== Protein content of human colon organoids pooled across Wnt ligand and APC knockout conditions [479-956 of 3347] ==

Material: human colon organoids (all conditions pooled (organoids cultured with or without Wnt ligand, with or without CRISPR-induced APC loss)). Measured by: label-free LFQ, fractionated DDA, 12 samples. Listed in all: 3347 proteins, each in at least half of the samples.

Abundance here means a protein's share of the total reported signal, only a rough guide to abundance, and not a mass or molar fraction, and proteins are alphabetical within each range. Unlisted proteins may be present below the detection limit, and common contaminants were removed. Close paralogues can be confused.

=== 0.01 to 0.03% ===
AACS [Q86V21]; ABCD3 [P28288]; ABCE1 [P61221]; ABCF1 [Q8NE71]; ABHD11 [Q8NFV4]; ABHD14B [Q96IU4]; ACADM [P11310]; ACAT1 [P24752]; ACOT7 [O00154]; ACSL1 [P33121]; ACSL3 [O95573]; ACSL5 [Q9ULC5]; ACSS2 [Q9NR19]; ACTR1A [P61163]; ACTR2 [P61160]; ACTR3 [P61158]; ADD1 [P35611]; ADH5 [P11766]; AFDN [P55196]; AFG3L2 [Q9Y4W6]; AGL [P35573]; AGPS [O00116]; AK3 [Q9UIJ7]; AKAP9 [Q99996]; AKR1A1 [P14550].
AKR1B10 [O60218]; ALDH9A1 [P49189]; ALDOC [P09972]; ANKFY1 [Q9P2R3]; ANP32A [P39687]; ANP32B [Q92688]; ANXA7 [P20073]; AP1B1 [Q10567]; AP1G1 [O43747]; AP2A1 [O95782]; AP2A2 [O94973]; AP3D1 [O14617]; APEX1 [P27695]; API5 [Q9BZZ5]; APMAP [Q9HDC9]; APRT [P07741]; ARCN1 [P48444]; ARF4 [P18085]; ARFGEF1 [Q9Y6D6]; ARHGAP1 [Q07960]; ARHGEF10L [Q5VXI4]; ARPC1B [O15143]; ARPC4 [P59998]; ASCC3 [Q8N3C0]; ASPH [Q12797].
ATAD3A [Q9NVI7]; ATP5MG [O75964]; ATP5PB [P24539]; ATP5PD [O75947]; ATXN2L [Q8WWM7]; B2M [P61769]; B4DE59 (cDNA FLJ60424, highly similar to Junction plakoglobin); B4DLN1 (Mitochondrial dicarboxylate carrier); B4DPV7 (Cysteine--tRNA ligase, cytoplasmic); BAG6 [P46379]; BCAP31 [P51572]; BIRC6 [Q9NR09]; BLVRB [P30043]; BTF3 [P20290]; BZW1 [Q7L1Q6]; C1QBP [Q07021]; CA2 [P00918]; CAPG [P40121]; CAPNS1 [P04632]; CAPZA1 [P52907]; CAPZB [P47756]; CC2D1A [Q6P1N0]; CCAR1 [Q8IX12]; CD2AP [Q9Y5K6]; CDC42BPB [Q9Y5S2].
CEACAM5 [P06731]; CEMIP2 [Q9UHN6]; CHD4 [Q14839]; CKB [P12277]; CKMT1A [P12532]; CMPK1 [P30085]; COPG2 [Q9UBF2]; CORO1B [Q9BR76]; COTL1 [Q14019]; COX2 [X5C6M5]; COX4I1 [P13073]; COX5B [P10606]; CPD [O75976]; CPNE3 [O75131]; CPT1A [P50416]; CPT2 [P23786]; CSDE1 [O75534]; CTPS1 [P17812]; CTTN [Q14247]; CYB5A [P00167]; CYB5R3 [P00387]; CYC1 [P08574]; CYP51A1 [Q16850]; DDAH1 [O94760]; DDT/DDTL [P30046].
DDX39B [Q13838]; DECR1 [Q16698]; DENND4C [Q5VZ89]; DHCR7 [Q9UBM7]; DHX29 [Q7Z478]; DHX30 [Q7L2E3]; DIS3 [Q9Y2L1]; DLG1 [Q12959]; DLST [P36957]; DNAJC11 [Q9NVH1]; DNAJC13 [O75165]; DNM1L [O00429]; DNMT1 [P26358]; DOCK5 [Q9H7D0]; DOCK7 [Q96N67]; DSG2 [Q14126]; DSTN [P60981]; DYNC1I2 [Q13409]; EBP [Q15125]; EDC4 [Q6P2E9]; EEF1B2 [P24534]; EFHD2 [Q96C19]; EFL1 [Q7Z2Z2]; EFTUD2 [Q15029]; EHD4 [Q9H223].
EIF2S1 [P05198]; EIF2S3/EIF2S3B [P41091]; EIF3D [O15371]; EIF3E [P60228]; EIF3F [O00303]; EIF3I [Q13347]; EIF4A2 [Q14240]; EIF4B [P23588]; EIF4G2 [P78344]; ELP1 [O95163]; EMC1 [Q8N766]; EPCAM [P16422]; EPHA2 [P29317]; EPHX1 [P07099]; EPS8L2 [Q9H6S3]; ERLIN2 [O94905]; ERO1A [Q96HE7]; ERP29 [P30040]; ESD [P10768]; ETF1 [P62495]; ETHE1 [O95571]; FABP5 [Q01469]; FARSA [Q9Y285]; FAT1 [Q14517]; FBP1 [P09467].
FDFT1 [P37268]; FDPS [P14324]; FDXR [P22570]; FKBP3 [Q00688]; FKBP4 [Q02790]; FUS [P35637]; G3BP1 [Q13283]; GAA [P10253]; GAK [O14976]; GALE [Q14376]; GBF1 [Q92538]; GEMIN5 [Q8TEQ6]; GFM1 [E5KND7]; GGH [Q92820]; GLB1 [P16278]; GLO1 [Q04760]; GLOD4 [Q9HC38]; GLUD1/GLUD2 [P00367]; GNAI2 [P04899]; GNB2 [P62879]; GPX2 [P18283]; GRHPR [Q9UBQ7]; GSPT1 [P15170]; GSS [P48637]; GSTM3 [P21266].
H1-5 [P16401]; H2AZ2/H2AZ1 [Q71UI9]; H2BC13/H2BC14 [Q99880]; H4C1 [P62805]; HACD3 [Q9P035]; HARS1 [P12081]; HCFC1 [P51610]; HEATR5B [Q9P2D3]; HEPH [Q9BQS7]; HEXA [P06865]; HEXB [P07686]; HIBCH [Q6NVY1]; HLA-A [P04439]; HNRNPD [Q14103]; HNRNPF [P52597]; HNRNPL [P14866]; HNRNPUL1 [Q9BUJ2]; HP1BP3 [Q5SSJ5]; HPRT1 [P00492]; HSD17B10 [Q99714]; HSDL2 [Q6YN16]; HTT [P42858]; IDE [P14735]; IDH3A [P50213]; ILF2 [Q12905].
IPO4 [Q8TEX9]; IPO9 [Q96P70]; IQGAP2 [Q13576]; ITPR3 [Q14573]; KHDRBS1 [Q07666]; KRAS [P01116]; LAD1 [Q6IPJ9]; LAMP1 [P11279]; LAP3 [P28838]; LARP1 [Q6PKG0]; LASP1 [Q14847]; LBR [Q14739]; LCN2 [P80188]; LETM1 [O95202]; LLGL2 [Q6P1M3]; LMNB2 [Q03252]; LNPEP [Q9UIQ6]; LRP1 [Q07954]; LRRC16A [B2RTQ5]; LRRC47 [Q8N1G4]; LRRC59 [Q96AG4]; LRRFIP1 [Q32MZ4]; LY75 [O60449]; MAN2A1 [Q16706]; MAOB [P27338].
MAP2K2 [P36507]; MAPK1 [P28482]; MAPRE1 [Q15691]; MARCKS [P29966]; MAT2A [P31153]; MCCC1 [Q96RQ3]; ME1 [P48163]; ME2 [P23368]; MGST3 [O14880]; MIA3 [Q5JRA6]; MIF [P14174]; MLEC [Q14165]; MMUT [P22033]; MOGS [Q13724]; MSH2 [P43246]; MSH6 [P52701]; MTCH2 [Q9Y6C9]; MTHFD1L [Q6UB35]; MTOR [P42345]; MYL12A/MYL12B/MYL9 [P19105]; MYO18A [Q92614]; MYO1B [O43795]; MYO1E [Q12965]; NAA15 [Q9BXJ9]; NACA [Q13765].
NAMPT [P43490]; NANS [Q9NR45]; NAP1L4 [Q99733]; NBEAL2 [Q6ZNJ1]; NCAPD2 [Q15021]; NCKAP1 [Q9Y2A7]; NCSTN [Q92542]; NDUFA9 [Q16795]; NDUFS2 [O75306]; NDUFS3 [O75489]; NONO [Q15233]; NRDC [O43847]; NSUN2 [Q08J23]; NUDC [Q9Y266]; NUDT5 [Q9UKK9]; NUP133 [Q8WUM0]; NUP210 [Q8TEM1]; NUP214 [P35658]; NUP62 [P37198]; NUP93 [Q8N1F7]; OLA1 [Q9NTK5]; OPA1 [O60313]; OSBP [P22059]; OTUB1 [Q96FW1]; PABPC4 [Q13310].
PACSIN2 [Q9UNF0]; PADI2 [Q9Y2J8]; PAK2 [Q13177]; PALD1 [Q9ULE6]; PAPSS1 [O43252]; PAPSS2 [O95340]; PCCA [P05165]; PCK2 [Q16822]; PCNA [P12004]; PCYOX1 [Q9UHG3]; PDE12 [Q6L8Q7]; PDLIM1 [O00151]; PDLIM5 [Q96HC4]; PDS5A [Q29RF7]; PDS5B [Q9NTI5]; PDXDC1 [Q6P996]; PDXK [O00764]; PELP1 [Q8IZL8]; PGLS [O95336]; PGM1 [P36871]; PGM2 [Q96G03]; PKP3 [Q9Y446]; PLCB3 [Q01970]; PLIN3 [O60664]; PLXNB2 [O15031].
PNP [P00491]; PNPT1 [Q8TCS8]; POLD1 [P28340]; POLR2B [P30876]; PPA2 [Q9H2U2]; PPP1CA [P62136]; PPP2R2A [P63151]; PRDX4 [Q13162]; PRMT1 [Q99873]; PRMT5 [O14744]; PRPS2 [P11908]; PRRC2C [Q9Y520]; PSAT1 [Q9Y617]; PSMA2 [P25787]; PSMA3 [P25788]; PSMA4 [P25789]; PSMA5 [P28066]; PSMB1 [P20618]; PSMB2 [P49721]; PSMB3 [P49720]; PSMB4 [P28070]; PSMB6 [P28072]; PSMC1 [P62191]; PSMC2 [P35998]; PSMC4 [P43686].
PSMC5 [P62195]; PSMD13 [Q9UNM6]; PSMD3 [O43242]; PSMD6 [Q15008]; PSMD7 [P51665]; PSME2 [Q9UL46]; PTCD3 [Q96EY7]; PTGFRN [Q9P2B2]; PTK7 [Q13308]; PTPN23 [Q9H3S7]; RAB10 [P61026]; RAB14 [P61106]; RAB2A/RAB2B [P61019]; RAB3GAP2 [Q9H2M9]; RAB5C [P51148]; RAB6B [Q9NRW1]; RABGAP1 [Q9Y3P9]; RAC1/RAC3 [P63000]; RAD23B [P54727]; RANGAP1 [P46060]; RAP1B/RAP1A/RAP1BL [P61224]; RNH1 [P13489]; ROCK1 [Q13464]; RPA1 [P27694]; RPL10 [P27635].
RPL19 [P84098]; RPL21 [P46778]; RPL22 [P35268]; RPL23 [P62829]; RPL24 [P83731]; RPL26 [P61254]; RPL27A [P46776]; RPL28 [P46779]; RPL29 [P47914]; RPL31 [P62899]; RPL32 [P62910]; RPL34 [P49207]; RPL38 [P63173]; RPS11 [P62280]; RPS12 [P25398]; RPS15A [P62244]; RPS17 [P08708]; RPS23 [P62266]; RPS24 [P62847]; RPS26/RPS26P11 [P62854]; RPS5 [P46782]; RPS6 [P62753]; RPS6KA3 [P51812]; RRM1 [P23921]; RTCB [Q9Y3I0].
RTN4 [Q9NQC3]; RTTN [Q86VV8]; S100A10 [P60903]; SARS1 [P49591]; SART3 [Q15020]; SCARB2 [Q14108]; SCFD1 [Q8WVM8]; SCP2 [P22307]; SEC16A [O15027]; SEC23A [Q15436]; SEC24C [P53992]; SEC31A [O94979]; SELENBP1 [Q13228]; SEPTIN2 [Q15019]; SEPTIN7 [Q16181]; SERBP1 [Q8NC51]; SETSIP [P0DME0]; SF3A1 [Q15459]; SF3B2 [Q13435]; SFXN1 [Q9H9B4]; SIN3A [Q96ST3]; SKIC2 [Q15477]; SKIC3 [Q6PGP7]; SLC25A1 [P53007]; SLC25A11 [Q02978].
SLC25A24 [Q6NUK1]; SLC25A6 [P12236]; SLK [Q9H2G2]; SMARCA4 [P51532]; SMC1A [Q14683]; SMC2 [O95347]; SMC3 [Q9UQE7]; SMC4 [Q9NTJ3]; SMCHD1 [A6NHR9]; SOD1 [P00441]; SORL1 [Q92673]; SPAG9 [O60271]; SRI [P30626]; SRP68 [Q9UHB9]; SRP72 [O76094]; SRRT [Q9BXP5]; SSB [P05455]; SSBP1 [Q04837]; ST13/ST13P4/ST13P5 [P50502]; STAT1 [P42224]; STAT3 [P40763]; STK39 [Q9UEW8]; STOML2 [Q9UJZ1]; STRAP [Q9Y3F4]; STT3A [P46977].
STT3B [Q8TCJ2]; SUCLG1 [P53597]; SUCLG2 [Q96I99]; SYMPK [Q92797]; SYNE2 [Q8WXH0]; TBCD [Q9BTW9]; TCERG1 [O14776]; TECR [Q9NZ01]; THOP1 [P52888]; TJP1 [Q07157]; TMED10 [P49755]; TMPO [P42166]; TNKS1BP1 [Q9C0C2]; TNPO1 [Q92973]; TOMM70 [O94826]; TOP1 [P11387]; TPM4 [P67936]; TRPM4 [Q8TD43]; TSN [Q15631]; TSPAN8 [P19075]; TUBA4A [P68366]; TWF2 [Q6IBS0]; TXNDC17 [Q9BRA2]; TXNDC5 [Q8NBS9]; TXNL1 [O43396].
TXNRD1 [Q16881]; U2AF2 [P26368]; U2SURP [O15042]; UBA2 [Q9UBT2]; UBA6 [A0AVT1]; UBAP2L [Q14157]; UBE2N [P61088]; UBE2V1 [Q13404]; UFL1 [O94874]; UGP2 [Q16851]; UGT1A6 [P19224]; UQCRFS1/UQCRFS1P1 [P47985]; USP24 [Q9UPU5]; USP5 [P45974]; VAPA [Q9P0L0]; VAT1 [Q99536]; VDAC3 [Q9Y277]; VILL [O15195]; VPS26A [O75436]; VPS29 [Q9UBQ0]; VWA8 [A3KMH1]; WARS1 [P23381]; WASHC4 [Q2M389]; XPNPEP1 [Q9NQW7]; XPO7 [Q9UIA9].
YBX1 [P67809]; YWHAG [P61981]; YWHAQ [P27348].